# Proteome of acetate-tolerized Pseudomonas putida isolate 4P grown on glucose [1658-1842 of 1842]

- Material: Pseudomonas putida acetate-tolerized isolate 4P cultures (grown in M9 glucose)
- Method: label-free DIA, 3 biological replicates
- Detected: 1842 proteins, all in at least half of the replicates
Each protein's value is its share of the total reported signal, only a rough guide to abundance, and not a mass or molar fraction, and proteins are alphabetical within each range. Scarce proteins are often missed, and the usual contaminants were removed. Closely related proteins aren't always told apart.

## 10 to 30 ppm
{"gene": "argE", "protein": "Acetylornithine deacetylase"}
{"gene": "cobT", "protein": "Nicotinate-nucleotide--dimethylbenzimidazole phosphoribosyltransferase"}
{"gene": "creA", "protein": "CreA protein"}
{"gene": "csdA", "protein": "Probable cysteine desulfurase"}
{"gene": "dppA", "protein": "Dipeptide ABC transporter, periplasmic dipeptide-binding protein"}
{"gene": "dsbG", "protein": "Thiol:disulfide interchange protein DsbG"}
{"gene": "dsrE", "protein": "DsrE protein"}
{"gene": "dusB", "protein": "tRNA-dihydrouridine synthase B"}
{"gene": "envZ", "protein": "Histidine kinase"}
{"gene": "flgE", "protein": "Flagellar hook protein FlgE"}
{"gene": "fliA", "protein": "RNA polymerase sigma factor FliA"}
{"gene": "gad", "protein": "Guanine aminohydrolase"}
{"gene": "glpE", "protein": "Thiosulfate sulfurtransferase GlpE"}
{"gene": "htpX", "protein": "Protease HtpX"}
{"gene": "ispE", "protein": "4-diphosphocytidyl-2-C-methyl-D-erythritol kinase"}
{"gene": "kdpD", "protein": "Histidine kinase"}
{"gene": "kdtA", "protein": "3-deoxy-D-manno-octulosonic-acid transferase"}
{"gene": "kup", "protein": "Probable potassium transport system protein Kup"}
{"gene": "lolC", "protein": "Lipoprotein releasing system, permease protein"}
{"gene": "lpdV", "protein": "Dihydrolipoyl dehydrogenase"}
{"gene": "maf-1", "protein": "dTTP/UTP pyrophosphatase"}
{"gene": "mdh", "protein": "Probable malate dehydrogenase"}
{"gene": "mltF", "protein": "Membrane-bound lytic murein transglycosylase F"}
{"gene": "nhaA2", "protein": "Na(+)/H(+) antiporter NhaA 2"}
{"gene": "nrdR", "protein": "Transcriptional repressor NrdR"}
{"gene": "orn", "protein": "Oligoribonuclease"}
{"gene": "pdxA", "protein": "4-hydroxythreonine-4-phosphate dehydrogenase"}
{"gene": "pfrA", "protein": "Transcriptional regulator PfrA"}
{"gene": "phrB", "protein": "Deoxyribodipyrimidine photolyase"}
{"gene": "PP_0285", "protein": "Probable Fe(2+)-trafficking protein"}
{"gene": "PP_0294", "protein": "Glycine betaine/L-proline ABC transporter, ATP-binding subunit"}
{"gene": "PP_0296", "protein": "Glycine betaine/L-proline ABC transporter, periplasmic binding protein"}
{"gene": "PP_0488", "protein": "Oxidoreductase, short chain dehydrogenase/reductase family"}
{"gene": "PP_0536", "protein": "Hemerythrin-like domain-containing protein"}
{"gene": "PP_0594", "protein": "Transcriptional regulator, TetR family"}
{"gene": "PP_0639", "protein": "DUF4276 family protein"}
{"gene": "PP_0735", "protein": "Molybdopterin biosynthesis MoeB protein, putative"}
{"gene": "PP_0886", "protein": "DUF541 domain-containing protein"}
{"gene": "PP_0887", "protein": "Histidine kinase"}
{"gene": "PP_0983", "protein": "LPS export ABC transporter permease LptG"}
{"gene": "PP_1077", "protein": "Cys-tRNA(Pro)/Cys-tRNA(Cys) deacylase"}
{"gene": "PP_1142", "protein": "DUF2288 domain-containing protein"}
{"gene": "PP_1146", "protein": "Lipoprotein"}
{"gene": "PP_1201", "protein": "Bacterial virulence domain-containing protein"}
{"gene": "PP_1274", "protein": "Oxidoreductase, short-chain dehydrogenase/reductase family"}
{"gene": "PP_1359", "protein": "Membrane protein FxsA"}
{"gene": "PP_1459", "protein": "CBS domain protein"}
{"gene": "PP_1502", "protein": "OmpA family protein"}
{"gene": "PP_1507", "protein": "tRNA threonylcarbamoyladenosine biosynthesis protein TsaB"}
{"gene": "PP_1517", "protein": "RND efflux transporter"}
{"gene": "PP_1526", "protein": "Beta-(1-3)-glucosyl transferase, putative"}
{"gene": "PP_1633", "protein": "Quorum-sensing-regulated virulence factor"}
{"gene": "PP_1642", "protein": "DNA-3-methyladenine glycosylase I"}
{"gene": "PP_1721", "protein": "Hydrolase, haloacid dehalogenase-like family"}
{"gene": "PP_1759", "protein": "DSBA-like thioredoxin domain-containing protein"}
{"gene": "PP_1778", "protein": "Transport permease protein"}
{"gene": "PP_1899", "protein": "ExbD/TolR family protein"}
{"gene": "PP_1942", "protein": "Transcriptional regulator, LysR family"}
{"gene": "PP_2002", "protein": "Oxidoreductase, short chain dehydrogenase/reductase family"}
{"gene": "PP_2032", "protein": "ATPase, putative"}
{"gene": "PP_2332", "protein": "Retropepsin-like aspartic endopeptidase domain-containing protein"}
{"gene": "PP_2351", "protein": "Acetyl-CoA synthetase, putative"}
{"gene": "PP_2354", "protein": "Sensory box histidine kinase/response regulator"}
{"gene": "PP_2424", "protein": "RNA 2',3'-cyclic phosphodiesterase"}
{"gene": "PP_2475", "protein": "Transcriptional regulator, TetR family"}
{"gene": "PP_2484", "protein": "Transcriptional regulator, ArsR family"}
{"gene": "PP_2491", "protein": "ThiJ/PfpI family protein"}
{"gene": "PP_2505", "protein": "GAF domain/GGDEF domain protein"}
{"gene": "PP_2533", "protein": "D-isomer specific 2-hydroxyacid dehydrogenase family protein"}
{"gene": "PP_2806", "protein": "Transcriptional regulator, TetR family"}
{"gene": "PP_2950", "protein": "Nuclear transport factor 2 family protein"}
{"gene": "PP_3087", "protein": "Excinuclease ABC, A subunit, putative"}
{"gene": "PP_3509", "protein": "Glyoxalase family protein"}
{"gene": "PP_3528", "protein": "ABC transporter, periplasmic substrate-binding protein, putative"}
{"gene": "PP_3569", "protein": "Quinate dehydrogenase (Pyrroloquinoline-quinone), putative"}
{"gene": "PP_3602", "protein": "Ketoglutarate semialdehyde dehydrogenase"}
{"gene": "PP_3622", "protein": "Isoquinoline 1-oxidoreductase, beta subunit, putative"}
{"gene": "PP_3636", "protein": "Sulfonate ABC transporter, periplasmic sulfonate-binding protein, putative"}
{"gene": "PP_3808", "protein": "Antibiotic synthesis protein MbtH"}
{"gene": "PP_3823", "protein": "Cytochrome c-type protein"}
{"gene": "PP_4030", "protein": "Enoyl-CoA hydratase/isomerase family protein"}
{"gene": "PP_4059", "protein": "Trehalose synthase, putative"}
{"gene": "PP_4213", "protein": "Dipeptidase, putative"}
{"gene": "PP_4214", "protein": "Aminotransferase, class V"}
{"gene": "PP_4306", "protein": "S-adenosylmethionine-dependent methyltransferase domain-containing protein"}
{"gene": "PP_4311", "protein": "D-amino acid dehydrogenase, small subunit, putative"}
{"gene": "PP_4396", "protein": "Flagellar biosynthesis protein FlgN"}
{"gene": "PP_4460", "protein": "Transcriptional regulator, LysR family"}
{"gene": "PP_4515", "protein": "Transcriptional regulator, MarR family"}
{"gene": "PP_4521", "protein": "Aerotaxis receptor, putative"}
{"gene": "PP_4585", "protein": "RNA methyltransferase, TrmH family"}
{"gene": "PP_4689", "protein": "Heme/hemin ABC transporter, periplasmic heme/hemin-binding protein"}
{"gene": "PP_4753", "protein": "N-methylproline demethylase, putative"}
{"gene": "PP_4785", "protein": "Sel1 repeat family protein"}
{"gene": "PP_4824", "protein": "Sensor histidine kinase/response regulator"}
{"gene": "PP_4933", "protein": "Metal ABC transporter ATPase"}
{"gene": "PP_5002", "protein": "Gamma-butyrobetaine hydroxylase-like N-terminal domain-containing protein"}
{"gene": "PP_5094", "protein": "Pyridoxal phosphate homeostasis protein"}
{"gene": "PP_5126", "protein": "HDOD domain-containing protein"}
{"gene": "PP_5147", "protein": "Hydrolase, haloacid dehalogenase-like family"}
{"gene": "PP_5340", "protein": "Acetylpolyamine aminohydrolase"}
{"gene": "PP_5391", "protein": "Uncharacterized protein"}
{"gene": "pstB2", "protein": "Phosphate import ATP-binding protein PstB 2"}
{"gene": "recC", "protein": "RecBCD enzyme subunit RecC"}
{"gene": "recJ", "protein": "Single-stranded-DNA-specific exonuclease RecJ"}
{"gene": "recR", "protein": "Recombination protein RecR"}
{"gene": "rimK", "protein": "Probable alpha-L-glutamate ligase"}
{"gene": "rlmD", "protein": "23S rRNA (uracil(1939)-C(5))-methyltransferase RlmD"}
{"gene": "rlmH", "protein": "Ribosomal RNA large subunit methyltransferase H"}
{"gene": "smc", "protein": "Chromosome partition protein Smc"}
{"gene": "tonB", "protein": "Ferric siderophore transport system, periplasmic binding protein TonB"}
{"gene": "trpF", "protein": "N-(5'-phosphoribosyl)anthranilate isomerase"}
{"gene": "truD", "protein": "tRNA pseudouridine synthase D"}

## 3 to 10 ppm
{"gene": "aroF-2", "description": "Phospho-2-dehydro-3-deoxyheptonate aldolase"}
{"gene": "cycA", "description": "D-serine/D-alanine/glycine transporter"}
{"gene": "cysZ", "description": "Sulfate transporter CysZ"}
{"gene": "fadAx", "description": "3-ketoacyl-CoA thiolase"}
{"gene": "fadB2x", "description": "3-hydroxyacyl-CoA dehydrogenase FadB2x"}
{"gene": "flgL", "description": "Flagellar hook-associated protein FlgL"}
{"gene": "fliL", "description": "Flagellar protein FliL"}
{"gene": "gatC", "description": "Aspartyl/glutamyl-tRNA(Asn/Gln) amidotransferase subunit C"}
{"gene": "htrB", "description": "Lipid A biosynthesis lauroyltransferase"}
{"gene": "lrp", "description": "Leucine-responsive regulatory protein"}
{"gene": "moaC", "description": "Cyclic pyranopterin monophosphate synthase"}
{"gene": "nicR", "description": "HTH-type transcriptional repressor NicR"}
{"gene": "oprG", "description": "Outer membrane protein OprG"}
{"gene": "pcm", "description": "Protein-L-isoaspartate O-methyltransferase"}
{"gene": "PP_0046", "description": "Porin, putative"}
{"gene": "PP_0119", "description": "Transcriptional regulator, Fur family"}
{"gene": "PP_0129", "description": "GGDEF domain protein"}
{"gene": "PP_0299", "description": "Uncharacterized protein"}
{"gene": "PP_0335", "description": "Glutathione S-transferase family protein"}
{"gene": "PP_0426", "description": "Membrane protein, putative"}
{"gene": "PP_0563", "description": "Response regulator"}
{"gene": "PP_0595", "description": "Transcriptional regulator, LysR family"}
{"gene": "PP_0891", "description": "Lipid/polyisoprenoid-binding YceI-like domain-containing protein"}
{"gene": "PP_0908", "description": "DUF1513 domain-containing protein"}
{"gene": "PP_1062", "description": "MutT/nudix family protein"}
{"gene": "PP_1310", "description": "Serine aminopeptidase S33 domain-containing protein"}
{"gene": "PP_1453", "description": "MutT/nudix family protein"}
{"gene": "PP_1487", "description": "Tellurite resistance TerB family protein"}
{"gene": "PP_1499", "description": "Flavohemoglobin expression-modulating QEGLA motif protein"}
{"gene": "PP_1648", "description": "Uncharacterized protein"}
{"gene": "PP_1877", "description": "GAF domain protein"}
{"gene": "PP_1879", "description": "Uncharacterized protein"}
{"gene": "PP_2015", "description": "DUF1315 family protein"}
{"gene": "PP_2053", "description": "DUF3144 domain-containing protein"}
{"gene": "PP_2146", "description": "Helicase, SNF2/RAD54 family"}
{"gene": "PP_2317", "description": "ABC transporter, ATP-binding protein, putative"}
{"gene": "PP_2422", "description": "Alkyl hydroperoxide reductase AhpD"}
{"gene": "PP_2700", "description": "AhpC/TSA family protein"}
{"gene": "PP_2884", "description": "Transcriptional regulator, putative"}
{"gene": "PP_2945", "description": "Sensor histidine kinase/response regulator"}
{"gene": "PP_3166", "description": "Catechol 1,2-dioxygenase"}
{"gene": "PP_3227", "description": "Transcriptional regulator, LysR family"}
{"gene": "PP_3585", "description": "RND transporter, membrane fusion protein"}
{"gene": "PP_3651", "description": "Sensor histidine kinase/response regulator"}
{"gene": "PP_3801", "description": "Cation ABC transporter, periplasmic cation-binding protein, putative"}
{"gene": "PP_3954", "description": "Periplasmic binding protein, putative"}
{"gene": "PP_4146", "description": "Peptide ABC transporter, periplamic peptide-binding protein"}
{"gene": "PP_4245", "description": "Siderophore biosynthesis protein, putative"}
{"gene": "PP_4293", "description": "Nucleoside-specific outer membrane channel protein Tsx"}
{"gene": "PP_4362", "description": "HPt domain-containing protein"}
{"gene": "PP_4574", "description": "VWA domain-containing protein"}
{"gene": "PP_4576", "description": "Allophanate hydrolase subunit"}
{"gene": "PP_4602", "description": "Transcriptional regulator, AraC family"}
{"gene": "PP_4804", "description": "Lipoprotein, rare lipoprotein A family"}
{"gene": "PP_4916", "description": "Esterase"}
{"gene": "PP_4932", "description": "D-arabinose 1-dehydrogenase"}
{"gene": "PP_5019", "description": "Ribosomal RNA small subunit methyltransferase E"}
{"gene": "PP_5057", "description": "Peptidase, M23/M37 family"}
{"gene": "PP_5174", "description": "Efflux membrane fusion protein, RND family"}
{"gene": "PP_5389", "description": "Isoprenylcysteine carboxyl methyltransferase"}
{"gene": "rnpA", "description": "Ribonuclease P protein component"}
{"gene": "thiL", "description": "Thiamine-monophosphate kinase"}
{"gene": "uhpA", "description": "DNA-binding response regulator UhpA"}
{"gene": "wbpZ", "description": "Glycosyl transferase WbpZ"}
{"gene": "xseA", "description": "Exodeoxyribonuclease 7 large subunit"}

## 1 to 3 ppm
{"gene name": "fadDx", "description": "Acyl-CoA ligase"}
{"gene name": "PP_0055", "description": "Transcriptional regulator, LysR family"}
{"gene name": "PP_2296", "description": "MarR family transcriptional regulator"}
{"gene name": "PP_2628", "description": "ABC transporter, ATP-binding protein"}
{"gene name": "PP_5382", "description": "Exported protein"}
{"gene name": "ssuE", "description": "FMN reductase (NADPH)"}

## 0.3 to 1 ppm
{"gene name": "plsY", "protein": "Glycerol-3-phosphate acyltransferase"}